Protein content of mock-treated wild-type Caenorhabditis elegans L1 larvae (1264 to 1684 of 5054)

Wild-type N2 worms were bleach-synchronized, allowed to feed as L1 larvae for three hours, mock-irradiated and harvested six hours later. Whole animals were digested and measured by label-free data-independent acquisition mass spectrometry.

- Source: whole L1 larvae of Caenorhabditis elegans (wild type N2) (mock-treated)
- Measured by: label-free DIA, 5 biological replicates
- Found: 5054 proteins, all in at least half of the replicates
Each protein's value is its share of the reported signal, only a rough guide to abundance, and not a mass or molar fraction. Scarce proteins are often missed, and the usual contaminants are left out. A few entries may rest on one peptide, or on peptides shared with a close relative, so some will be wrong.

Gene	Description	Amount (ppm)
ncx-1	Na/Ca eXchangers	110
cisd-3.1	CDGSH Iron Sulfur Domain protein homolog	110
C44B7.7	gamma-glutamylcyclotransferase	110
zig-12	2 (Zwei) IG domain protein	110
swsn-2.2	SWI/SNF chromatin-remodeling accessory subunit 2	110
bpnt-1	3'(2'), 5'-BisPhosphate NucleoTidase 1 homolog	110
ntl-4	NOT-Like (Yeast CCR4/NOT complex component)	110
rpoa-49	RNA POlymerase I (A) subunit	110
CELE_F09C3.2	Phosphoglycolate phosphatase	110
ife-1	Eukaryotic translation initiation factor 4E-1	110
CELE_H19N07.3	MRG domain-containing protein	110
CELE_K07A12.4	Tr-type G domain-containing protein	110
sorb-1	Sorbin and SH3 domain-containing protein 1 homolog	110
mrpl-4	Mitochondrial Ribosomal Protein, Large	110
acs-11	Fatty Acid CoA Synthetase family	110
CELE_T01B7.5	Sas10 C-terminal domain-containing protein	110
CELE_Y54G11A.7	Tetratricopeptide repeat protein 38	110
col-149	COLlagen	110
lec-12	Galectin	110
CELE_Y95B8A.8	DZF domain-containing protein	110
vps-2	Related to yeast Vacuolar Protein Sorting factor	110
CELE_T23G7.3	G-patch domain-containing protein	110
CELE_D2063.1	alcohol dehydrogenase	110
hpo-31	CCA tRNA nucleotidyltransferase 1, mitochondrial	110
CELE_Y54G11A.4	Tetratricopeptide repeat protein 38	110
CELE_Y47G6A.18	Golgi phosphoprotein 3 homolog sauron	110
C24H12.4	RNA helicase	110
CELE_F36A2.3	Malate dehydrogenase	110
CELE_T12D8.9	Protein PFC0760c-like	110
CELE_W01B11.6	Thioredoxin domain-containing protein	110
CELE_R04F11.3	DNA polymerase delta subunit 3	110
CELE_Y54H5A.2	Protein HGH1 homolog	110
CELE_F54E4.3	DUF19 domain-containing protein	110
F44E2.6	Probable methionine-R-sulfoxide reductase B	110
C36B1.14	Cysteine-rich PDZ-binding protein	110
ddx-23	DEAD boX helicase homolog	110
apg-1	AdaPtin, Gamma chain (Clathrin associated complex)	110
pezo-1	Piezo-type mechanosensitive ion channel component 1	110
pyk-2	Pyruvate kinase	110
CELE_R193.2	VWFA domain-containing protein	110
ugt-9	UDP-GlucuronosylTransferase	110
CELE_F59E12.1	Bromo domain-containing protein	110
CELE_W05H12.1	Activin_recp domain-containing protein	110
C01B10.3	Endonuclease/exonuclease/phosphatase family protein	110
abhd-11.2	ABHydrolase Domain containing homolog	110
CELE_Y57A10A.27	Armadillo repeat-containing protein 4	110
C32E8.9	Ethylmalonyl-CoA decarboxylase	110
C36E6.1	K Homology domain-containing protein	110
CELE_R186.3	ADP-ribosylation factor-related protein 1	110
CELE_ZK265.7	NAM-associated domain-containing protein	110
CELE_Y106G6H.14	Osteoclast-stimulating factor 1	110
CELE_Y48G1C.9	Sm domain-containing protein	110
rnh-1.0	ribonuclease H	110
pud-4	Protein Up-regulated in Daf-2(Gf)	110
CELE_F48A9.1	Uncharacterized protein	110
CELE_F32D8.5	Transmembrane protein 70 homolog, mitochondrial	110
timm-23	Translocase, Inner Mitochondrial Membrane	110
ztf-4	Zinc finger putative Transcription Factor family	110
rpb-3	RNA Polymerase II (B) subunit	110
sec-31	Yeast SEC homolog	110
natc-2	N-alpha-AcetylTransferase C complex subunit	110
CELE_K11H12.7	Protein sleepless	110
CELE_Y71H2AM.15	Actin interacting protein 3-like C-terminal domain-containing protein	110
CELE_D2045.2	Proteasome component Ecm29 N-terminal domain-containing protein	110
abtm-1	ABC Transporter, Mitochondrial	110
prdx-6	PeRoxireDoXin	110
nasp-2	NASP (Human Nuclear Autoantigenic Sperm Protein) homolog	110
pqn-87	Prion-like-(Q/N-rich)-domain-bearing protein	100
CELE_F09B9.4	Uncharacterized protein	100
cdr-4	CaDmium Responsive	100
cka-1	Choline Kinase A	100
anat-1	AANAT (Arylalkylamine N-AcetylTransferase) homolog	100
dpy-6	DumPY: shorter than wild-type	100
nasp-1	Protein NASP homolog 1	100
C49A9.9	FHA domain-containing protein	100
lin-33	Ras-associating domain-containing protein	100
CELE_T25B9.1	Aminotransferase class I/classII large domain-containing protein	100
C01A2.4	Charged multivesicular body protein 2b	100
cnx-1	Calnexin	100
tmem-131	Transmembrane protein 131 homolog	100
CELE_T01H8.2	Serine racemase	100
C36B7.6	Cleft lip and palate transmembrane protein 1 homolog	100
ceh-38	Homeobox protein ceh-38	100
C39E9.8	DUF19 domain-containing protein	100
nemp-1	Nuclear envelope integral membrane protein	100
C49A9.5	Uncharacterized protein	100
cpf-1	Cleavage and Polyadenylation Factor	100
CELE_F08F3.4	L-threonine 3-dehydrogenase, mitochondrial	100
CELE_K04F10.7	Protein FAM76A	100
CELE_R186.7	Pinin/SDK/MemA protein domain-containing protein	100
cyn-12	Peptidyl-prolyl cis-trans isomerase	100
mrpl-10	Mitochondrial Ribosomal Protein, Large	100
CELE_ZK792.5	Nucleolar protein 9	100
R151.8A	R151.8A protein	100
CELE_F58B4.5	CHK kinase-like domain-containing protein	100
mec-8	Mec-8 protein	100
ttr-59	TransThyretin-Related family domain	100
CELE_Y38E10A.22	Armadillo-type protein	100
ced-7	ABC transporter ced-7	100
CELE_F54E2.1	CUB_2 domain-containing protein	100
pqn-70	Prion-like-(Q/N-rich)-domain-bearing protein	100
CELE_F21D5.3	Multicopper oxidase	100
npp-6	Nuclear Pore complex Protein	100
wip-1	Wiskott-Aldrich syndrome protein (WASP)-Interacting Protein and gene assignment	100
spp-2	SaPosin-like Protein family	100
clec-65	C-type LECtin	100
tbc-14	TBC (Tre-2/Bub2/Cdc16) domain family	100
grld-1	Glutamate Receptor Level Decreased	100
osm-11	Notch ligand osm-11	100
spk-1	Serine/threonine-protein kinase spk-1	100
sto-5	STOmatin	100
oig-3	One IG domain	100
lpr-6	LiPocalin-Related protein	100
raga-1	RAs-related GTP-binding protein A	100
CELE_T20B3.1	Choline/carnitine acyltransferase domain-containing protein	100
CELE_W09D10.1	Arf-GAP domain-containing protein	100
C27F2.4	Methyltransferase BUD23	100
set-27	SET (Trithorax/polycomb) domain containing	100
ppk-1	PIP Kinase	100
CELE_Y49F6B.2	Fcf2 pre-rRNA processing C-terminal domain-containing protein	100
atgp-2	Amino acid Transporter GlycoProtein subunit	100
pfkb-1.1	6-phosphofructo-2-kinase domain-containing protein	100
CELE_F42A10.6	MD-2-related lipid-recognition domain-containing protein	100
clp-7	CaLPain family	100
CELE_F33H2.6	Regulator of microtubule dynamics protein 1	100
CELE_W08E3.2	Protein CASC3	100
CELE_K07A1.10	Large ribosomal subunit protein mL64	100
tbca-1	Tubulin-specific chaperone A	100
mrpl-16	Mitochondrial Ribosomal Protein, Large	100
CELE_ZC204.12	MATH domain-containing protein	100
spat-2	Suppressor of PAr-Two defect	100
bet-1	Bromodomain-containing protein bet-1	100
CELE_Y65B4BL.1	Domain of unknown function DB domain-containing protein	100
prp-31	Yeast PRP (Splicing factor) related	99
ugt-49	UDP-glucuronosyltransferase	99
air-1	Aurora/Ipl1 Related kinase	99
ttr-30	TransThyretin-Related family domain	99
CELE_JC8.2	WD_REPEATS_REGION domain-containing protein	99
CELE_ZC449.5	Proteoglycan 4	99
mrpl-1	Mitochondrial Ribosomal Protein, Large	99
fust-1	FUS/TLS RNA binding protein homolog	99
tom-1	TOMosyn synaptic protein	99
CELE_F33H1.4	C2H2-type domain-containing protein	99
CELE_D1054.8	DeHydrogenases, Short chain	99
lpin-1	LiPIN (Mammalian lipodystrophy associated) homolog	99
nxt-1	NTF2-related export protein	98
dhs-22	DeHydrogenases, Short chain	98
npp-4	Nuclear Pore complex Protein	98
B0336.3	C3H1-type domain-containing protein	98
C50F4.1	CHK kinase-like domain-containing protein	98
spp-23	SaPosin-like Protein family	98
CELE_T02H6.1	WD_REPEATS_REGION domain-containing protein	98
CELE_F19F10.9	SNU (Yeast Small NUclear ribonucleoprotein associated) homolog	98
pho-14	Intestinal acid PHOsphatase	98
mec-5	MEC-5	98
mrpl-2	Mitochondrial Ribosomal Protein, Large	98
CELE_Y48G9A.9	Protein-tyrosine-phosphatase	98
tsp-8	Tetraspanin	98
nol-10	NucleOLar protein	98
ckc-1	Choline Kinase C	98
mrpl-28	Mitochondrial Ribosomal Protein, Large	97
natc-1	N-alpha-AcetylTransferase C complex subunit	97
C03G6.17	DUF1248 domain-containing protein	97
B0379.1	Uncharacterized protein	97
ech-2	Enoyl-CoA Hydratase	97
nol-6	Nucleolar protein 6	97
ric-4	Synaptosomal-associated protein	97
4D656	Endoplasmic reticulum transmembrane protein	97
CELE_Y105E8A.11	BolA-like protein 3	97
ctg-2	CRAL/TRIO and GOLD domain containing	97
teg-1	Tumorous Enhancer of Glp-1(Gf)	97
CELE_D2092.4	Thioredoxin domain-containing protein	97
C39H7.4	MARVEL domain-containing protein	97
C01B10.8	Methyltransferase domain-containing protein	96
CELE_R12C12.5	Charged multivesicular body protein 4b	96
CELE_E04F6.9	Periplasmic protein	96
CELE_Y73F8A.27	2Fe-2S ferredoxin-type domain-containing protein	96
C17C3.1	Palmitoyl-CoA hydrolase	96
ntl-3	NOT-Like (Yeast CCR4/NOT complex component)	96
CELE_Y51F10.7	MD-2-related lipid-recognition domain-containing protein	96
unc-1	Protein unc-1	96
crh-2	CREB homolog crh-2	96
CELE_Y82E9BR.16	Major facilitator superfamily (MFS) profile domain-containing protein	96
apm-1	AdaPtin, Mu/medium chain (Clathrin associated complex)	96
mrpl-13	Mitochondrial Ribosomal Protein, Large	96
CELE_E01A2.1	GCS light chain	96
rbc-1	RaBConnectin related	95
CELE_F10B5.8	Integrator complex subunit 11	95
AC3.5	Aminopeptidase-like protein AC3.5	95
mlt-8	Uncharacterized protein	95
CELE_Y49E10.16	Fungal lipase-type domain-containing protein	95
CELE_R08E3.1	EGF-like domain-containing protein	95
dcap-1	mRNA-decapping enzyme 1	95
CELE_R148.3	DUF4476 domain-containing protein	95
CELE_ZK856.7	Secreted protein	95
B0001.2	Uncharacterized protein	95
nhl-2	NHL (Ring finger b-box coiled coil) domain containing	95
pkc-2	Protein kinase C-like 2	95
ath-1	Acyl protein THioesterase family	95
dylt-1	DYnein Light chain (Tctex type)	95
ubr-4	UBR E3 ubiquitin ligase homolog	95
CELE_M05D6.6	TAil-Anchored Protein	94
mdt-9	Guanine nucleotide exchange factor MSS4	94
CELE_Y37A1B.17	SH3 domain-containing GRB2-like protein	94
stc-1	STCH (Truncated HSP) family	94
sac-1	SAC1 PIP phosphatase (Yeast Suppressor of ACtin) homolog	94
CELE_F20D1.3	Protein Skeletor	94
hlh-30	Helix-loop-helix protein 30	94
cbl-1	Cystathionine Beta Lyase	94
sel-2	Putative neurobeachin homolog	94
C03H5.3	SRF-dependent transcription regulation-associated protein	94
CELE_Y105C5A.12	SMP domain-containing protein	94
lron-9	ELRR (Extracellular Leucine-Rich Repeat) ONly	94
ugt-11	UDP-GlucuronosylTransferase	94
CELE_T04G9.4	L-aminoadipate-semialdehyde dehydrogenase-phosphopantetheinyl transferase	94
exos-7	EXOSome (Multiexonuclease complex) component	94
trxr-1	Thioredoxin reductase 1	94
lys-4	LYSozyme	93
B0035.13	Fungal lipase-type domain-containing protein	93
sptl-1	Serine palmitoyltransferase 1	93
arf-6	ADP-Ribosylation Factor related	93
prx-14	PeRoXisome assembly factor	93
exo-3	DNA-(apurinic or apyrimidinic site) lyase	93
cee-1	Conserved Edge Expressed protein	93
CELE_H14E04.2	Winged helix-turn-helix domain-containing protein	93
CELE_ZK185.3	Glycine N-acyltransferase-like protein	93
icln-1	ICLN (ICLn) ion channel homolog	93
CELE_F02E9.10	WD_REPEATS_REGION domain-containing protein	93
obr-2	Oxysterol-binding protein	93
ttr-20	TransThyretin-Related family domain	92
mop-25.1	MO25 (MOuse embryo scaffolding Protein) homolog	92
C34C6.4	Glucose-methanol-choline oxidoreductase N-terminal domain-containing protein	92
eif-2bbeta	Eukaryotic Initiation Factor	92
fntb-1	FarNesylTransferase, Beta subunit	92
pap-1	Poly-A Polymerase	92
C14H10.3	Pyridoxal-dependent decarboxylase domain-containing protein 1	92
lec-11	Galectin	92
CELE_M03F8.3	Pre-mRNA-splicing factor Syf1/CRNKL1-like C-terminal HAT-repeats domain-containing protein	92
CELE_F28C6.8	Phosphatidylglycerophosphatase and protein-tyrosine phosphatase 1	92
frm-4	FERM domain (Protein4.1-ezrin-radixin-moesin) family	92
dhs-23	DeHydrogenases, Short chain	91
atg-7	AuTophaGy (Yeast Atg homolog)	91
praf-3	PRA1 family protein	91
CELE_H43I07.1	OPA3-like protein	91
klo-1	KLOtho (Mammalian aging-associated protein) homolog	91
CELE_M57.2	Geranylgeranyl transferase type-2 subunit alpha	91
etr-1	ELAV-Type RNA binding-protein family	91
CELE_T01C8.2	PHB domain-containing protein	91
CELE_Y41D4A.4	Transmembrane 9 superfamily member	91
aagr-4	Acid Alpha Glucosidase Relate	91
CELE_K10C3.4	Transmembrane protein 98	91
CELE_Y71H2AM.1	Probable tRNA N6-adenosine threonylcarbamoyltransferase	90
ras-2	GTP binding protein	90
zipt-9	Zrt (ZRT), Irt-(IRT-) like Protein Transporter	90
CELE_Y41D4B.11	DUF1014-domain-containing protein	90
ptr-23	PaTched Related family	90
prp-4	Yeast PRP (Splicing factor) related	90
mrpl-21	Mitochondrial Ribosomal Protein, Large	90
CELE_D2030.3	Fanconi anemia group I protein	90
F54C8.7	Uncharacterized protein F54C8.7	90
pde-4	Probable 3',5'-cyclic-AMP phosphodiesterase pde-4	90
set-18	Histone-lysine N-methyltransferase set-18	90
C29H12.2	Sugar phosphate transporter domain-containing protein	90
CELE_F36A2.9	SGNH_hydro domain-containing protein	90
CELE_Y43F8C.7	ER membrane protein complex subunit 10	90
CELE_Y47D9A.1	Nucleotidyl transferase domain-containing protein	90
agef-1	Arf-1 Guanine nucleotide Exchange Factor homolog	90
lst-4	Sorting nexin lst-4	90
CELE_Y48G10A.3	Protein NDRG3	90
endu-2	ENDonuclease, poly(U) specific	90
CELE_Y43F8B.2	GSKIP domain-containing protein	90
madd-3	Probable dual specificity protein kinase madd-3	89
CELE_F55F8.2	ATP-dependent RNA helicase	89
K07C11.7	UPF0046 protein K07C11.7	89
pqn-73	Prion-like-(Q/N-rich)-domain-bearing protein	89
C05D2.8	DUF3598 domain-containing protein	89
mrpl-9	Mitochondrial Ribosomal Protein, Large	89
CELE_T21B6.3	Apple domain-containing protein	89
msi-1	RNA-binding protein Musashi homolog 1	89
cyh-1	CYclin H	89
CELE_W01F3.2	Uncharacterized protein	89
dnj-30	DNaJ domain (Prokaryotic heat shock protein)	89
evl-14	Cnd1 domain-containing protein	89
clec-56	C-type LECtin	88
ZK512.2	Probable ATP-dependent RNA helicase DDX55 homolog	88
nucb-1	NUCleoBindin homolog	88
rfc-3	RFC (DNA replication factor) family	88
CELE_Y62E10A.13	Phosphoserine phosphatase	88
aqp-7	AQuaPorin or aquaglyceroporin related	88
CELE_F58B3.4	NUC153 domain-containing protein	88
CELE_F53H1.1	RNA helicase	88
gst-19	Glutathione S-Transferase	88
fipp-1	Factor Interacting with Poly(A) Polymerase	88
CELE_T01D3.6	IgGFc-binding protein-like	88
nuaf-3	NADH:Ubiquinone oxidoreductase Assembly Factor	88
ugt-28	UDP-GlucuronosylTransferase	87
dod-18	Downstream Of DAF-16 (Regulated by DAF-16)	87
hat-1	Histone AcetylTransferase	87
mrpl-34	Mitochondrial Ribosomal Protein, Large	87
npp-11	Nuclear Pore complex Protein	87
feh-1	Mammalian FE65 Homolog	87
CELE_Y54G11A.17	L51_S25_CI-B8 domain-containing protein	87
rfc-2	RFC (DNA replication factor) family	87
sup-36	SUPpressor	87
CELE_F46G11.1	SF4 helicase domain-containing protein	86
sbt-1	Seven B Two (Mammalian 7BT prohormone convertase chaperone) homolog	86
CELE_F13E9.11	Transmembrane protein	86
lron-3	ELRR (Extracellular Leucine-Rich Repeat) ONly	86
kcc-2	K+/Cl-Cotransporter	86
fis-2	FIS1-related protein fis-2	86
lars-2	Leucyl Amino-acyl tRNA Synthetase	86
ragc-1	RAs-related GTP binding protein C homolog	86
CELE_T04A8.6	RRM domain-containing protein	86
CELE_T07D3.9	HotDog ACOT-type domain-containing protein	86
CELE_R09F10.1	Papain family cysteine protease	86
C49C8.5	Fibrinogen C-terminal domain-containing protein	85
exoc-8	EXOCyst component	85
CELE_H06I04.3	Putative rRNA methyltransferase	85
C01B4.6	Aldose 1-epimerase	85
gcp-2.1	Glutamate carboxypeptidase 2 homolog	85
phf-10	PHd Finger family	85
T05G5.5	Uncharacterized protein T05G5.5	85
ebp-2	Microtubule End Binding Protein	85
aps-1	AdaPtin, Small chain (Clathrin associated complex)	85
CELE_Y97E10AR.6	BSD domain-containing protein	85
rnp-7	RNP (RRM RNA binding domain) containing	85
dct-17	DAF-16/FOXO Controlled, germline Tumor affecting	85
CELE_F32H2.10	Integrator complex subunit 1 R4 domain-containing protein	85
obr-4	Oxysterol-binding protein	84
mel-46	ATP-dependent RNA helicase	84
smk-1	SMEK (Dictyostelium Suppressor of MEK null) homolog	84
B0491.7	Diphthine synthase	84
CELE_Y65B4A.8	Cytidyltransferase-like domain-containing protein	84
C29F5.1	START domain-containing protein	84
gst-43	Glutathione S-Transferase	84
rde-4	RNA interference promoting factor	84
natb-1	N-terminal AceTyltransferase B (NatB) complex, catalytic subunit, homolog	84
hpl-2	Chromobox protein homolog hpl-2	84
tag-273	LIM zinc-binding domain-containing protein	83
CELE_ZK973.11	Thioredoxin domain-containing protein	83
grsp-2	Glycine Rich Secreted Protein	83
CELE_K10D3.4	BPTI/Kunitz inhibitor domain-containing protein	83
CELE_Y55F3BR.6	SHSP domain-containing protein	83
CELE_Y54G11A.2	Coiled-coil domain-containing protein 25	83
dyrb-1	Dynein light chain roadblock	83
snx-6	Sorting NeXin	83
ttr-7	TransThyretin-Related family domain	83
CELE_Y17G7B.12	RNA exonuclease 4	83
CELE_R11H6.5	DZF domain-containing protein	83
CELE_R119.3	DeHydrogenases, Short chain	83
CELE_Y24F12A.1	Deoxyribonuclease TATDN2	83
CELE_T24A6.20	YitH/HolE acetyltransferase (GNAT) domain-containing protein	83
mlt-2	ANK_REP_REGION domain-containing protein	83
ulp-2	Ubiquitin-like protease 2	83
vars-1	Valyl Amino-acyl tRNA Synthetase	83
ddl-3	Daf-16-Dependent Longevity (WT but not daf-16 lifespan increased)	83
CELE_R04B5.5	Sorbitol dehydrogenase	83
nhr-49	Nuclear hormone receptor family member nhr-49	83
CELE_ZK430.7	DDB1- and CUL4-associated factor 13	82
CELE_T02B11.3	DUF19 domain-containing protein	82
B0205.12	YtxH domain-containing protein	82
esyt-2	Extended SYnapTotagmin homolog	82
dnc-3	DyNactin Complex component	82
soc-2	Leucine-rich repeat protein soc-2	82
CELE_F32A5.8	DeHydrogenases, Short chain	82
CELE_M142.5	AD domain-containing protein	82
agr-1	AGRin (Synaptic protein) homolog	82
CELE_ZK228.4	N-acetyltransferase domain-containing protein	82
CELE_Y39B6A.3	Iron-sulfur cluster assembly 1 homolog, mitochondrial	82
ttr-21	TransThyretin-Related family domain	82
CELE_W02B12.1	Lipase_GDSL domain-containing protein	82
C05C8.2	KRR1 small subunit processome component	82
CELE_K01D12.6	MItoGuArdin homolog	82
C45E5.1	Glycerol-3-phosphate phosphatase	82
CELE_Y48C3A.14	DNA topoisomerase	82
CELE_D1005.2	UTP--glucose-1-phosphate uridylyltransferase	82
chd-7	Chromodomain and Helicase Domain protein	82
CELE_T22F3.2	Ubiquitin carboxyl-terminal hydrolase 36	82
mrpl-22	Mitochondrial Ribosomal Protein, Large	82
hmp-1	Alpha-catenin-like protein hmp-1	82
CELE_F56D5.6	Dentin sialophosphoprotein-like	81
CELE_Y45F10D.7	WD_REPEATS_REGION domain-containing protein	81
CELE_Y71G12B.6	NAD(P)-binding domain-containing protein	81
clec-72	C-type LECtin	81
snt-3	SyNapTotagmin	81
tli-1	ToLlIp homolog	81
pgp-2	P-GlycoProtein related	81
coq-1	COenzyme Q (Ubiquinone) biosynthesis	81
CELE_F49E2.2	SH3 domain-containing protein	81
CELE_T24B8.5	ShKT domain-containing protein	81
CELE_T04A11.1	Phenazine biosynthesis-like domain-containing protein	81
hoe-1	Zinc phosphodiesterase ELAC protein 2 homolog	81
fars-2	Mitochondrial phenylalanyl-tRNA synthetase	81
CELE_F41D9.2	DOMON domain-containing protein	81
let-413	Protein Scribble homolog let-413	81
ent-2	Equilibrative Nucleoside Transporter	80
CELE_T28F4.5	Mammalian cell Death Associated Protein related	80
CELE_Y41D4A.5	Protein-tyrosine-phosphatase	80
tsg-101	Tumor Susceptibility Gene homolog	80
C16A3.6	Protein MAK16 homolog	80
lpr-3	LiPocalin-Related protein	80
CELE_D2030.2	ATP-dependent Clp protease ATP-binding subunit clpX-like, mitochondrial	80
tftc-5	Transcription Factor ThreeC subunit (GTF3C homolog)	80
mrpl-30	Mitochondrial Ribosomal Protein, Large	80
pus-1	tRNA pseudouridine synthase	80
CELE_F53F4.16	Uncharacterized protein	80
acsd-1	2-amino-3-carboxymuconate-6-semialdehyde decarboxylase	80
CELE_T11G6.8	Pre-mRNA-splicing factor RBM22	80
CELE_F32D8.12	D-lactate dehydrogenase (cytochrome)	80
grd-5	GRounDhog (Hedgehog-like family)	80
rskd-1	Ribosomal protein S6 Kinase Delta homolog	79
imb-2	IMportin Beta family	79
dli-1	Dynein Light Intermediate chain	79
CELE_Y72A10A.1	F-box domain-containing protein	79
CELE_T10F2.2	Mitochondrial ornithine transporter 1	79
CELE_W01A11.1	Epoxide hydrolase	79
pgp-9	P-GlycoProtein related	79
ntl-9	NOT-Like (Yeast CCR4/NOT complex component)	79
rgl-1	Ral guanine nucleotide dissociation stimulator-like 1	79
CELE_K08D8.6	CUB-like domain-containing protein	79
CELE_R03H10.7	Replication protein A OB domain-containing protein	79